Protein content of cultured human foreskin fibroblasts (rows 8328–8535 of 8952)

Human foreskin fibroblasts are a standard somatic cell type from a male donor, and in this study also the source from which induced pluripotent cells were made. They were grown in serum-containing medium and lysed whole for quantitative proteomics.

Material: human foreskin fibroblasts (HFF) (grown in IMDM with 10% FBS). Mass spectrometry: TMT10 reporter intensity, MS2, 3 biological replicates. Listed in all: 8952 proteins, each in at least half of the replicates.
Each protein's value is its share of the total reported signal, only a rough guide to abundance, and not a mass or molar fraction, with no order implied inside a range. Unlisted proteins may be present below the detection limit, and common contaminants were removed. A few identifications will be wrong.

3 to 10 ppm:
- ABCD4 (Lysosomal cobalamin transporter ABCD4) [O14678]
- AJUBA (LIM domain-containing protein ajuba) [Q96IF1]
- ANKRD12 (Ankyrin repeat domain-containing protein 12) [Q6UB98]
- APOBEC3B (DNA dC->dU-editing enzyme APOBEC-3B) [Q9UH17]
- ARHGEF19 (Rho guanine nucleotide exchange factor 19) [Q8IW93]
- ARNT2 (Aryl hydrocarbon receptor nuclear translocator 2) [Q9HBZ2]
- ASTN1 (Astrotactin-1) [O14525]
- ATP2A3 (Sarcoplasmic/endoplasmic reticulum calcium ATPase 3) [Q93084]
- BRWD1 (Bromodomain and WD repeat-containing protein 1) [Q9NSI6]
- CDIN1 (CDAN1-interacting nuclease 1) [Q9Y2V0]
- CENPN (Centromere protein N) [Q96H22]
- CIBAR1 (CBY1-interacting BAR domain-containing protein 1) [A1XBS5]
- CNTROB (Centrobin) [Q8N137]
- CREB3L4 (Cyclic AMP-responsive element-binding protein 3-like protein 4) [Q8TEY5]
- CRPPA (D-ribitol-5-phosphate cytidylyltransferase) [A4D126]
- CRYAA (Alpha-crystallin A chain) [P02489]
- CSNK1G2 (Casein kinase I isoform gamma-2) [P78368]
- DGKQ (Diacylglycerol kinase theta) [P52824]
- DHRS13 (Dehydrogenase/reductase SDR family member 13) [Q6UX07]
- DKK3 (Dickkopf-related protein 3) [Q9UBP4]
- DYSF (Dysferlin) [O75923]
- E2F6 (Transcription factor E2F6) [O75461]
- ERVMER34-1 (Endogenous retroviral envelope protein HEMO) [Q9H9K5]
- ESPN (Espin) [B1AK53]
- FBXL3 (F-box/LRR-repeat protein 3) [Q9UKT7]
- FBXW2 (F-box/WD repeat-containing protein 2) [Q9UKT8]
- FCGRT (IgG receptor FcRn large subunit p51) [P55899]
- FOXG1 (Forkhead box protein G1) [P55316]
- FXYD7 (FXYD domain-containing ion transport regulator 7) [P58549]
- FZD3 (Frizzled-3) [Q9NPG1]
- FZD5 (Frizzled-5) [Q13467]
- HSD11B2 (11-beta-hydroxysteroid dehydrogenase type 2) [P80365]
- HTRA3 (Serine protease HTRA3) [P83110]
- ID4 (DNA-binding protein inhibitor ID-4) [P47928]
- IGFBP6 (Insulin-like growth factor-binding protein 6) [P24592]
- IGFBPL1 (Insulin-like growth factor-binding protein-like 1) [Q8WX77]
- JMJD4 (2-oxoglutarate and iron-dependent oxygenase JMJD4) [Q9H9V9]
- JRK (Jerky protein homolog) [O75564]
- JTB (Protein JTB) [O76095]
- KCTD6 (BTB/POZ domain-containing protein KCTD6) [Q8NC69]
- KDM4C (Lysine-specific demethylase 4C) [Q9H3R0]
- LIN37 (Protein lin-37 homolog) [Q96GY3]
- MAMDC2 (MAM domain-containing protein 2) [Q7Z304]
- MANEA (Glycoprotein endo-alpha-1,2-mannosidase) [Q5SRI9]
- MEGF6 (Multiple epidermal growth factor-like domains protein 6) [O75095]
- MFSD5 (Molybdate-anion transporter) [Q6N075]
- MMP1 (Interstitial collagenase) [P03956]
- MRPL34 (Large ribosomal subunit protein bL34m) [Q9BQ48]
- MSX2 (Homeobox protein MSX-2) [P35548]
- MTRF1 (Peptide chain release factor 1, mitochondrial) [O75570]
- NATD1 (Protein NATD1) [Q8N6N6]
- NOCT (Nocturnin) [Q9UK39]
- NSMCE4A (Non-structural maintenance of chromosomes element 4 homolog A) [Q9NXX6]
- OPTC (Opticin) [Q9UBM4]
- PPP3CC (Serine/threonine-protein phosphatase 2B catalytic subunit gamma isoform) [P48454]
- PUSL1 (tRNA pseudouridine synthase-like 1) [Q8N0Z8]
- RAB40C/RAB40B (Ras-related protein Rab-40C) [Q96S21]
- RARG (Retinoic acid receptor gamma) [P13631]
- RGS19 (Regulator of G-protein signaling 19) [P49795]
- SERAC1 (Protein SERAC1) [Q96JX3]
- SERGEF (Secretion-regulating guanine nucleotide exchange factor) [Q9UGK8]
- SFR1 (Swi5-dependent recombination DNA repair protein 1 homolog) [Q86XK3]
- SH2D5 (SH2 domain-containing protein 5) [Q6ZV89]
- SP8/SP9 (Transcription factor Sp8) [Q8IXZ3]
- SPRY2 (Protein sprouty homolog 2) [O43597]
- STEAP1 (STEAP1 protein) [Q9UHE8]
- STK17B (Serine/threonine-protein kinase 17B) [O94768]
- THEM4 (Acyl-coenzyme A thioesterase THEM4) [Q5T1C6]
- TMCO6 (Transmembrane and coiled-coil domain-containing protein 6) [Q96DC7]
- TMEM260 (Protein O-mannosyl-transferase TMEM260) [Q9NX78]
- TRIM41 (E3 ubiquitin-protein ligase TRIM41) [Q8WV44]
- TXNRD3 (Thioredoxin reductase 3) [Q86VQ6]
- WWC3 (Protein WWC3) [Q9ULE0]
- ZNF205 (Transcriptional repressor RHIT) [O95201]
- ZNF620 (Zinc finger protein 620) [Q6ZNG0]
- ZNF761 (Zinc finger protein 761) [Q86XN6]

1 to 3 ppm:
- ABCA1 (Phospholipid-transporting ATPase ABCA1) [O95477]
- ABCC10 (ATP-binding cassette sub-family C member 10) [Q5T3U5]
- ABCC3 (ATP-binding cassette sub-family C member 3) [O15438]
- ADAT2 (tRNA-specific adenosine deaminase 2) [Q7Z6V5]
- AGGF1 (Angiogenic factor with G patch and FHA domains 1) [Q8N302]
- AKTIP (AKT-interacting protein) [Q9H8T0]
- ALG14 (UDP-N-acetylglucosamine transferase subunit ALG14) [Q96F25]
- AMD1 (S-adenosylmethionine decarboxylase proenzyme) [P17707]
- ARHGAP11A (Rho GTPase-activating protein 11A) [Q6P4F7]
- ARMC5 (Armadillo repeat-containing protein 5) [Q96C12]
- ARPIN (Arpin) [Q7Z6K5]
- ARSG (Arylsulfatase G) [Q96EG1]
- ATF6B (Cyclic AMP-dependent transcription factor ATF-6 beta) [Q99941]
- ATP9B (Probable phospholipid-transporting ATPase IIB) [O43861]
- AXIN1 (Axin-1) [O15169]
- BACH2 (Transcription regulator protein BACH2) [Q9BYV9]
- BCAS4 (Breast carcinoma-amplified sequence 4) [Q8TDM0]
- BTBD17 (BTB/POZ domain-containing protein 17) [A6NE02]
- C9orf40 (Uncharacterized protein C9orf40) [Q8IXQ3]
- CCDC117 (Coiled-coil domain-containing protein 117) [Q8IWD4]
- CCDC61 (Centrosomal protein CCDC61) [Q9Y6R9]
- CDK18 (Cyclin-dependent kinase 18) [Q07002]
- CDKN2A (Cyclin-dependent kinase inhibitor 2A) [P42771]
- CEBPD (CCAAT/enhancer-binding protein delta) [P49716]
- CEP120 (Centrosomal protein of 120 kDa) [Q8N960]
- CEP83 (Centrosomal protein of 83 kDa) [Q9Y592]
- CES2 (Cocaine esterase) [O00748]
- CNTNAP3/CNTNAP3B (Contactin-associated protein-like 3) [Q9BZ76]
- COL9A3 (Collagen alpha-3(IX) chain) [Q14050]
- CYTH1 (Cytohesin-1) [Q15438]
- DCAF12L1 (DDB1- and CUL4-associated factor 12-like protein 1) [Q5VU92]
- DFFB (DNA fragmentation factor subunit beta) [O76075]
- DNAJC24 (DnaJ homolog subfamily C member 24) [Q6P3W2]
- DUS4L (tRNA-dihydrouridine(20a/20b) synthase [NAD(P)+]-like) [O95620]
- EXO1 (Exonuclease 1) [Q9UQ84]
- FAAH (Fatty-acid amide hydrolase 1) [O00519]
- FAIM (Fas apoptotic inhibitory molecule 1) [Q9NVQ4]
- FAM219A (Protein FAM219A) [Q8IW50]
- FAM234B (Protein FAM234B) [A2RU67]
- FCSK (L-fucose kinase) [Q8N0W3]
- FHIP1A (FHF complex subunit HOOK-interacting protein 1A) [Q05DH4]
- FSBP (Fibrinogen silencer-binding protein) [O95073]
- GBP2 (Guanylate-binding protein 2) [P32456]
- GCAT (2-amino-3-ketobutyrate coenzyme A ligase, mitochondrial) [O75600]
- GKAP1 (G kinase-anchoring protein 1) [Q5VSY0]
- GPN3 (GPN-loop GTPase 3) [Q9UHW5]
- GSTM4 (Glutathione S-transferase Mu 4) [Q03013]
- H7C0C1 (ATP synthase peripheral stalk subunit OSCP, mitochondrial)
- HES1 (Transcription factor HES-1) [Q14469]
- HIF1A (Hypoxia-inducible factor 1-alpha) [Q16665]
- HS6ST1 (Heparan-sulfate 6-O-sulfotransferase 1) [O60243]
- IFI30 (Gamma-interferon-inducible lysosomal thiol reductase) [P13284]
- IFITM2 (Interferon-induced transmembrane protein 2) [Q01629]
- ING2 (Inhibitor of growth protein 2) [Q9H160]
- JPH4 (Junctophilin-4) [Q96JJ6]
- KATNIP (Katanin-interacting protein) [O60303]
- KCTD1 (BTB/POZ domain-containing protein KCTD1) [Q719H9]
- KCTD18 (BTB/POZ domain-containing protein KCTD18) [Q6PI47]
- KCTD20 (BTB/POZ domain-containing protein KCTD20) [Q7Z5Y7]
- KIAA1586 (E3 SUMO-protein ligase KIAA1586) [Q9HCI6]
- KMT2E (Inactive histone-lysine N-methyltransferase 2E) [Q8IZD2]
- LPGAT1 (Acyl-CoA:lysophosphatidylglycerol acyltransferase 1) [Q92604]
- LRRC20 (Leucine-rich repeat-containing protein 20) [Q8TCA0]
- LRRC8B (Volume-regulated anion channel subunit LRRC8B) [Q6P9F7]
- LRRC8E (Volume-regulated anion channel subunit LRRC8E) [Q6NSJ5]
- MAOB (Amine oxidase [flavin-containing] B) [P27338]
- MAPK6 (Mitogen-activated protein kinase 6) [Q16659]
- MCOLN1 (Mucolipin-1) [Q9GZU1]
- MED17 (Mediator of RNA polymerase II transcription subunit 17) [Q9NVC6]
- MIER3 (Mesoderm induction early response protein 3) [Q7Z3K6]
- MRPS21 (Small ribosomal subunit protein bS21m) [P82921]
- MSANTD3 (Myb/SANT-like DNA-binding domain-containing protein 3) [Q96H12]
- NCAN (Neurocan core protein) [O14594]
- NPHP4 (Nephrocystin-4) [O75161]
- ODAD4 (Outer dynein arm-docking complex subunit 4) [Q96NG3]
- PARP16 (Protein mono-ADP-ribosyltransferase PARP16) [Q8N5Y8]
- PCDHGB4 (Protocadherin gamma-B4) [Q9UN71]
- PIAS2 (E3 SUMO-protein ligase PIAS2) [O75928]
- PKNOX2 (Homeobox protein PKNOX2) [Q96KN3]
- PLAAT3 (Phospholipase A and acyltransferase 3) [P53816]
- PLCXD1 (PI-PLC X domain-containing protein 1) [Q9NUJ7]
- PLEKHJ1 (Pleckstrin homology domain-containing family J member 1) [Q9NW61]
- PTPN21 (Tyrosine-protein phosphatase non-receptor type 21) [Q16825]
- PXMP4 (Peroxisomal membrane protein 4) [Q9Y6I8]
- RASGRP2 (RAS guanyl-releasing protein 2) [Q7LDG7]
- RPS6KA2 (Ribosomal protein S6 kinase alpha-2) [Q15349]
- SAMD9 (Sterile alpha motif domain-containing protein 9) [Q5K651]
- SCAND1 (SCAN domain-containing protein 1) [P57086]
- SCARA3 (Scavenger receptor class A member 3) [Q6AZY7]
- SH3GL2 (Endophilin-A1) [Q99962]
- SHF (Src homology 2 domain containing F) [H0YLD8]
- SIRT6 (NAD-dependent protein deacylase sirtuin-6) [Q8N6T7]
- SIRT7 (NAD-dependent protein deacetylase sirtuin-7) [Q9NRC8]
- SLC6A9 (Sodium- and chloride-dependent glycine transporter 1) [P48067]
- SLX4IP (Protein SLX4IP) [Q5VYV7]
- SNAPC5 (snRNA-activating protein complex subunit 5) [O75971]
- SPARCL1 (SPARC-like protein 1) [Q14515]
- SPATA33 (Spermatogenesis-associated protein 33) [Q96N06]
- SPOCK1 (Testican-1) [Q08629]
- SPOP (Speckle-type POZ protein) [O43791]
- STARD3 (StAR-related lipid transfer protein 3) [Q14849]
- STK32C (Serine/threonine-protein kinase 32C) [Q86UX6]
- STRA6 (Receptor for retinol uptake STRA6) [Q9BX79]
- SYT2 (Synaptotagmin-2) [Q8N9I0]
- TECPR1 (Tectonin beta-propeller repeat-containing protein 1) [Q7Z6L1]
- TEK (Angiopoietin-1 receptor) [Q02763]
- TMEM127 (Transmembrane protein 127) [O75204]
- TMEM160 (Transmembrane protein 160) [Q9NX00]
- TMEM161B (Transmembrane protein 161B) [Q8NDZ6]
- TNIP2 (TNFAIP3-interacting protein 2) [Q8NFZ5]
- TRAF5 (TNF receptor-associated factor 5) [O00463]
- TUBE1 (Tubulin epsilon chain) [Q9UJT0]
- TUSC1 (Tumor suppressor candidate gene 1 protein) [Q2TAM9]
- TYK2 (Non-receptor tyrosine-protein kinase TYK2) [P29597]
- WDR83 (WD repeat domain-containing protein 83) [Q9BRX9]
- WFDC2 (WAP four-disulfide core domain protein 2) [Q14508]
- WTIP (Wilms tumor protein 1-interacting protein) [A6NIX2]
- XPA (DNA repair protein complementing XP-A cells) [P23025]
- ZBTB9 (Zinc finger and BTB domain-containing protein 9) [Q96C00]
- ZC3H12A (Endoribonuclease ZC3H12A) [Q5D1E8]
- ZDHHC18 (Palmitoyltransferase ZDHHC18) [Q9NUE0]
- ZDHHC2 (Palmitoyltransferase ZDHHC2) [Q9UIJ5]
- ZKSCAN4 (Zinc finger protein with KRAB and SCAN domains 4) [Q969J2]
- ZNF280A/ZNF280B (Zinc finger protein 280A) [P59817]
- ZNF286A (Zinc finger protein 286A) [Q9HBT8]
- ZNF513 (Zinc finger protein 513) [Q8N8E2]
- ZNF518B (Zinc finger protein 518B) [Q9C0D4]
- ZNF652 (Zinc finger protein 652) [Q9Y2D9]
- ZNF670 (Zinc finger protein 670) [Q9BS34]
- ZNF783 (Zinc finger protein 783) [Q6ZMS7]
- ZNF845 (Zinc finger protein 845) [Q96IR2]
- ZNRF1 (E3 ubiquitin-protein ligase ZNRF1) [Q8ND25]